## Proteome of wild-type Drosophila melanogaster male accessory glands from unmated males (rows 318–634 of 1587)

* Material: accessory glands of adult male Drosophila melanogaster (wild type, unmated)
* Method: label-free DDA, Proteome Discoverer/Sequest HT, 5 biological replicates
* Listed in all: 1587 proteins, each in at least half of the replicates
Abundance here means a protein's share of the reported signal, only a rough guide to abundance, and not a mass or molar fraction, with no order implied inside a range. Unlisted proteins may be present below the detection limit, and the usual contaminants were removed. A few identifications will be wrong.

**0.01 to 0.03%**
gene	protein
14-3-3epsilon	14-3-3 protein epsilon
14-3-3zeta	14-3-3 protein zeta
Acaa	HL08109p
Acp26Ab	Accessory gland protein 26Ab, isoform C
Acp32CD	Accessory gland protein Acp32CD
Acp63F	Accessory gland protein 63F, isoform B
alpha-Man-Ia	Mannosyl-oligosaccharide alpha-1,2-mannosidase IA
Ar5	LD24679p
Aralar	Electrogenic aspartate/glutamate antiporter Aralar, mitochondrial
Arf1	ADP-ribosylation factor 1
ArgRS	Probable arginine--tRNA ligase, cytoplasmic
atilla	Atilla, isoform B
ATPsyn-Cf6	ATP synthase-coupling factor 6, mitochondrial
ATPsynF	Putative ATP synthase subunit f, mitochondrial
bero	UPAR/Ly6 domain-containing protein bero
betaTub85D	Tubulin beta-2 chain
betaTub97EF	Tubulin beta chain
BG642167	BG642167
bor	ATPase family AAA domain-containing protein 3A homolog
bt	Bent, isoform C
Cat	Catalase
CG10576	Uncharacterized protein, isoform A
CG10590	Transmembrane 9 superfamily member
CG10651	Uncharacterized protein, isoform A
CG10730	Uncharacterized protein
CG11600	Lipase
CG11828	P4Hc domain-containing protein
CG11857	Uncharacterized protein, isoform C
CG12140	Electron transfer flavoprotein-ubiquinone oxidoreductase
CG1291	GDP-Man:Man(1)GlcNAc(2)-PP-Dol alpha-1,3-mannosyltransferase
CG13639	Uncharacterized protein
CG14235	Cytochrome c oxidase subunit
CG14722	WD repeat-containing protein 55 homolog
CG16936	Glutathione S transferase E12, isoform A
CG17549	Uncharacterized protein, isoform B
CG17593	Coiled-coil domain-containing protein 47
CG18234	Procollagen-proline 4-dioxygenase
CG1970	Complex I-49kD
CG30000	Glutathione S transferase T1
CG3011	Serine hydroxymethyltransferase
CG31021	P4Ha_N domain-containing protein
CG31105	Pickpocket 22, isoform B
CG31524	Procollagen-proline 4-dioxygenase
CG3321	ATP synthase subunit e, mitochondrial
CG4271	Peptidase S1 domain-containing protein
CG42782	Uncharacterized protein, isoform A
CG43254	Uncharacterized protein, isoform A
CG43788	Uncharacterized protein
CG44198	Uncharacterized protein
CG4670	Sulfhydryl oxidase
CG5382	Zinc finger protein-like 1 homolog
CG5554	Thioredoxin-related transmembrane protein 1
CG6230	Cation-transporting ATPase
CG6453	Glucosidase 2 subunit beta
CG6455	MICOS complex subunit MIC60
CG6543	Enoyl-CoA hydratase, short chain 1, isoform A
CG7834	Electron transfer flavoprotein subunit beta
CG9168	DUF229 domain containing protein
CG9318	Transmembrane 9 superfamily member
Cisd	CDGSH iron-sulfur domain protein
Cont	Contactin
cora	Protein 4.1 homolog
Creld	RE58433p
CT28495	GH22994p
CT41369	IP12247p
CtsL1	Cathepsin L1
Cyp28c1	Cyp28c1, isoform B
Cyp4p3	Probable cytochrome P450 4p3
cype	Cyclope, isoform A
Cyt-b5	Cytochrome b5
Dhod	Dihydroorotate dehydrogenase (quinone), mitochondrial
Dmel\CG11151	GEO07753p1
Dmel\CG3097	RE43153p
Dmel\CG31195	MIP05539p
Dmel\CG3609	Trans-1,2-dihydrobenzene-1,2-diol dehydrogenase
Dmel\CG5112	LD38433p
Dmel\CG8420	LD42037p
Dpm1	Dolichol-phosphate mannosyltransferase subunit 1
DppIII	Dipeptidyl peptidase 3
eEF1delta	Probable elongation factor 1-delta
eIF2gamma	Eukaryotic translation initiation factor 2 subunit 3
eIF3-S8	Eukaryotic translation initiation factor 3 subunit C
eIF3-S9	Eukaryotic translation initiation factor 3 subunit B
eIF3e	Eukaryotic translation initiation factor 3 subunit E
eIF3h	Eukaryotic translation initiation factor 3 subunit H
eIF3i	Eukaryotic translation initiation factor 3 subunit I
eIF3l	Eukaryotic translation initiation factor 3 subunit L
eIF3m	Eukaryotic translation initiation factor 3 subunit M
eIF4G	Eukaryotic translation initiation factor 4G1, isoform B
fabp	Fatty acid binding protein, isoform B
Fib	rRNA 2'-O-methyltransferase fibrillarin
FucTA	Glycoprotein 3-alpha-L-fucosyltransferase A
Gale	UDP-glucose 4-epimerase
garz	Gartenzwerg, isoform B
Gdh	Glutamate dehydrogenase, mitochondrial
GH07925p	Short/branched chain specific acyl-CoA dehydrogenase, mitochondrial
GILT1	GILT-like protein 1
Glts	Glutamate synthase [NADH]
GluProRS	Bifunctional glutamate/proline--tRNA ligase
GM130	Golgi matrix protein 130 kD
Hexo2	Beta-N-acetylhexosaminidase
His1:CG33807	Histone H1
hts	Hu li tai shao, isoform O
Idh3a	Probable isocitrate dehydrogenase [NAD] subunit alpha, mitochondrial
Kr-h2	Kruppel homolog 2, isoform C
l(1)G0230	ATP synthase, delta subunit, isoform A
l(2)06225	ATP synthase subunit
levy	Levy, isoform A
LysB	Lysozyme B
Mcr	LD23292p
Mhc	Myosin heavy chain, isoform O
Mlc-c	Myosin light chain cytoplasmic, isoform B
Mlc1	Myosin light chain alkali
Moe	Moesin/ezrin/radixin homolog 1
mt:CoII	Cytochrome c oxidase subunit 2
Mtch	LD43650p
ND-42	NADH dehydrogenase [ubiquinone] 1 alpha subcomplex subunit 10, mitochondrial
Ndg	Nidogen
Nrg	Neuroglian, isoform G
Nrx-IV	FI12817p
p115	General vesicular transport factor p115
P58IPK	LD25575p
Pgk	Phosphoglycerate kinase
PH4alphaNE2	Procollagen-proline 4-dioxygenase
Phm	Peptidylglycine alpha-hydroxylating monooxygenase
Pros35	Proteasome subunit alpha type
prtp	Thioredoxin domain-containing protein 5 homolog
Prx4	thioredoxin-dependent peroxiredoxin
Rab1	FI01544p
Rab2	Ras-related protein Rab-2
rhea	Rhea, isoform B
RpL29	Large ribosomal subunit protein eL29
RpL34b	60S ribosomal protein L34
RpL35	60S ribosomal protein L35
RpL36A	IP17351p
RpL38	Large ribosomal subunit protein eL38
RpS24	40S ribosomal protein S24
RpS30	40S ribosomal protein S30
Sec13	Protein SEC13 homolog
Sec22	EG:34F3.8 protein
sec23	Protein transport protein SEC23
sec31	Secretory 31, isoform A
Sec61beta	Protein transport protein Sec61 subunit beta
Sfp24C1	Seminal fluid protein 24C1
Sfp26Ac	MIP07141p
Sfp33A1	Seminal fluid protein 33A1
Sfp65A	RT03039p
Sfp84E	Seminal fluid protein 84E
Sgt	LD24721p
sls	Sallimus, isoform X
Spase12	Signal peptidase complex subunit 1
Spase22-23	Signal peptidase complex subunit 3
Sply	Sphingosine-1-phosphate lyase
Spn28Da	Serpin 28Da
Spn88Ea	Serine protease inhibitor 88Ea
Spp	SD07518p
Srp54k	Signal recognition particle 54 kDa protein
Srp72	Signal recognition particle subunit SRP72
svr	Carboxypeptidase D
Syb	GEO12465p1
Tango1	Transport and Golgi organization protein 1
TM9SF4	Transmembrane 9 superfamily member
Tsf1	Transferrin
UQCR-6.4	GEO11443p1
Vap-33-1	VAMP-associated protein 33kDa, isoform A
Vha100-1	V-type proton ATPase subunit a
Vha68-2	H(+)-transporting two-sector ATPase
Vinc	Vinculin
wbl	Protein windbeutel

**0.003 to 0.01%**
gene	protein name
Aats-ile	Isoleucyl-tRNA synthetase
Act87E	Actin 87E, isoform C
Afg3l2	AFG3 like matrix AAA peptidase subunit 2, isoform A
Aldh-III	Aldehyde dehydrogenase
AnxB11	Annexin B11
AnxB9	Annexin B9
ATPCL	ATP-citrate synthase
B52	Serine-arginine protein 55
bel	ATP-dependent RNA helicase bel
Bsg	Basigin, isoform A
cathD	CathD, isoform A
Catsup	Protein catecholamines up
CG10587	Uncharacterized protein, isoform C
cg1316	RE70333p
CG13284	Uncharacterized protein, isoform A
CG13887	Endoplasmic reticulum transmembrane protein
CG15539	Procollagen-proline 4-dioxygenase
CG15641	Uncharacterized protein
CG15743	Uncharacterized protein, isoform B
CG15864	Procollagen-proline 4-dioxygenase
CG17259	Seryl-tRNA synthetase
CG18233	Procollagen-proline 4-dioxygenase
CG2640	GH28833p
CG2839	C-type lectin domain-containing protein
CG2983	N-acetylgalactosaminide beta-1,3-galactosyltransferase
CG30069	SAXO downstream of blistered
CG30415	Reduction of Rh1, isoform A
CG34299	Uncharacterized protein, isoform A
CG3560	Cytochrome b-c1 complex subunit 7
CG3683	NADH dehydrogenase [ubiquinone] 1 alpha subcomplex subunit 8
CG42467	Seminal fluid protein
CG43111	Seminal fluid protein
CG43319	Seminal fluid protein
CG44574	Uncharacterized protein
CG5174	Uncharacterized protein, isoform B
CG5177	Trehalose 6-phosphate phosphatase
CG5214	Dihydrolipoyllysine-residue succinyltransferase component of 2-oxoglutarate dehydrogenase complex, mitochondrial
CG5261	Dihydrolipoyllysine-residue acetyltransferase
CG5267	TIL domain-containing protein
CG6020	NADH dehydrogenase (Ubiquinone) 39 kDa subunit, isoform A
CG7430	Dihydrolipoyl dehydrogenase
CG7461	Very long-chain specific acyl-CoA dehydrogenase, mitochondrial
CG7580	Complex III subunit 8
CG8303	Fatty acyl-CoA reductase
CG8331	Receptor expression-enhancing protein
CG9306	NADH dehydrogenase [ubiquinone] 1 beta subcomplex subunit 9
CG9427	Uncharacterized protein, isoform B
CNBP	CCHC-type zinc finger nucleic acid binding protein
ctp	Dynein light chain 1, cytoplasmic
CtsF	Cathepsin F
Cyp1	Peptidyl-prolyl cis-trans isomerase
Cyp6d5	Probable cytochrome P450 6d5
Dad1	Dolichyl-diphosphooligosaccharide--protein glycosyltransferase subunit DAD1
Dmel\CG10184	LD34157p
Dmel\CG11790	GH08893p
Dmel\CG12093	AT02196p
Dmel\CG1907	Mitochondrial 2-oxoglutarate/malate carrier protein
Dmel\CG43235	MIP05965p
Dmel\CG4815	IP10137p
Dmel\CG6928	LD07878p
Dmel\CG8839	LD05247p
EfTuM	Elongation factor Tu
eIF2alpha	Eukaryotic translation initiation factor 2 subunit 1
eIF3d1	Eukaryotic translation initiation factor 3 subunit D-1
eIF3g1	Eukaryotic translation initiation factor 3 subunit G-1
Esyt2	Extended synaptotagmin-like protein 2, isoform C
Fas3	Fasciclin 3, isoform G
Fkbp39	39 kDa FK506-binding nuclear protein
FucT6	Alpha-(1,6)-fucosyltransferase
GalNAc-T2	Polypeptide N-acetylgalactosaminyltransferase
Gapdh1	Glyceraldehyde-3-phosphate dehydrogenase 1
Gapdh2	Glyceraldehyde-3-phosphate dehydrogenase
Gdi	Rab GDP dissociation inhibitor
Got1	Aspartate transaminase
GstD1	Glutathione S-transferase D1
Hel25E	ATP-dependent RNA helicase WM6
Hrb27C	Heterogeneous nuclear ribonucleoprotein 27C
Hsc70Cb	Hsc70Cb, isoform A
Jwa	PRA1 family protein
l(2)35Di	Complex I-B17
l(3)neo18	Complex I-SGDH
lectin-21Ca	IP21085p
Letm1	Mitochondrial proton/calcium exchanger protein
loj	LD30746p
Mdh1	Malate dehydrogenase
Megalin	Megalin, isoform A
meigo	Solute carrier family 35 member B1 homolog
mod	DNA-binding protein modulo
Ms	Dromyosuppressin
MSBP	LD12946p
mtgo	LD30602p
ND-30	NADH dehydrogenase [ubiquinone] iron-sulfur protein 3, mitochondrial
ND-75	NADH-ubiquinone oxidoreductase 75 kDa subunit, mitochondrial
Nipsnap	Protein NipSnap
NKCC	GH09711p
Npc2b	GEO07678p1
nrv2	IP16413p
Nurf-38	Inorganic pyrophosphatase
Obp22a	Odorant binding protein b
Obp56e	GEO08224p1
Orct	Organic cation transporter protein
Pdsw	NADH dehydrogenase [ubiquinone] 1 beta subcomplex subunit 10
pgant11	Putative inactive polypeptide N-acetylgalactosaminyltransferase 11
pgant12	Putative inactive polypeptide N-acetylgalactosaminyltransferase 12
Pgant5	Polypeptide N-acetylgalactosaminyltransferase 5
Pglym78	Phosphoglycerate mutase
Phgdh	GH03305p
pix	Protein Pixie
Prosalpha1	Proteasome subunit alpha type-6
Prosalpha3	Proteasome subunit alpha type-4
Prosalpha7	Proteasome subunit alpha type-3
Rab11	Rab11
Rab6	Rab6, isoform B
RFeSP	Cytochrome b-c1 complex subunit Rieske, mitochondrial
Rho1	Ras-like GTP-binding protein Rho1
Rpn2	26S proteasome non-ATPase regulatory subunit 1
RpS21	40S ribosomal protein S21
RpS28b	40S ribosomal protein S28
Rpt1	26S proteasome regulatory subunit 7
Rpt2	26S proteasome regulatory subunit 4
Rpt3	26S proteasome regulatory complex subunit p48A
Sap-r	BcDNA.GH08312
scf	Reticulocalbin-3
scpr-C	Venom allergen-1
scu	3-hydroxyacyl-CoA dehydrogenase type-2
SdhA	Succinate dehydrogenase [ubiquinone] flavoprotein subunit, mitochondrial
SdhB	Succinate dehydrogenase [ubiquinone] iron-sulfur subunit, mitochondrial
sea	Citrate transport protein
Sec16	Secretory 16, isoform E
Sfp23F	Seminal fluid protein 23F
skap	Succinate--CoA ligase
Sms	RE15265p
Sod1	Superoxide dismutase [Cu-Zn]
Spn28Db	Serpin 28Db
sturkopf	Lipid droplet-associated hydrolase
Tango13	Protein-tyrosine sulfotransferase
Tctp	Translationally-controlled tumor protein homolog
Tm2	Tropomyosin 2, isoform E
Tmem214	AT01533p
Tpi	Triosephosphate isomerase
Tsf2	Transferrin 2
tsr	Cofilin/actin-depolymerizing factor homolog
UGP	UTP--glucose-1-phosphate uridylyltransferase
Ugt35a	Glucuronosyltransferase
Unc-115a	Uncoordinated 115a, isoform G
up	Upheld, isoform P
Vha26	V-type proton ATPase subunit E
wal	Electron transfer flavoprotein subunit alpha